Putative RND efflux transporter (PA14_56890), Pseudomonas aeruginosa

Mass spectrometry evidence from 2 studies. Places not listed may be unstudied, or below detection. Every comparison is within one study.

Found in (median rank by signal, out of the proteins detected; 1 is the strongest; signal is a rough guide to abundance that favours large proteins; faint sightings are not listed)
  cultured cells | no. 1700 of 4400 (1 study)

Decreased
  Pseudomonas aeruginosa PA14 cells grown in metal-replete chemically defined medium | 10 µM calprotectin vs untreated | 1.7× (n=5)
  Pseudomonas aeruginosa UCBPP-PA14 cells in MOPS minimal medium | nutrient-replete growth vs 48 h nitrogen starvation | 2× (n=4)